ABCE1 (ATP binding cassette subfamily E member 1) in Canis lupus

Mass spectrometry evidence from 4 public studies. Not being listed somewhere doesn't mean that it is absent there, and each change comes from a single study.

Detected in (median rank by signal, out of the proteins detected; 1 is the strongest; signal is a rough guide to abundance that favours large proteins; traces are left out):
* endothelial colony-forming cells: rank 760 of 7200 (1 study)
* MDCK cells (Canis lupus familiaris with Influenza A virus): rank 450 of 1300 (1 study)
* SI-6 cells (Canis lupus familiaris with Influenza A virus): rank 470 of 1300 (1 study)

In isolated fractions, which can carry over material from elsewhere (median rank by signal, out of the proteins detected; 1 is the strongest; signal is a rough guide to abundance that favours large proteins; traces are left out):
* jejunum, mucus: rank 530 of 3500 (1 study)
* dog uterine stromal cells, extracellular vesicles: rank 490 of 2200 (1 study)
* duodenum, mucus: rank 610 of 3300 (1 study)